# Felis catus RAB11A, RAB11A, member RAS oncogene family

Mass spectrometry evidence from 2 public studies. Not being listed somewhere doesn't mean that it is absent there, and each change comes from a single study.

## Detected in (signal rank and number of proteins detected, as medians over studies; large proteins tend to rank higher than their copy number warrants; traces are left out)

• renal cortex; rank 540 of 2600 (1 study)
• brain; rank 380 of 1300 (1 study)
• renal medulla; rank 590 of 2400 (1 study)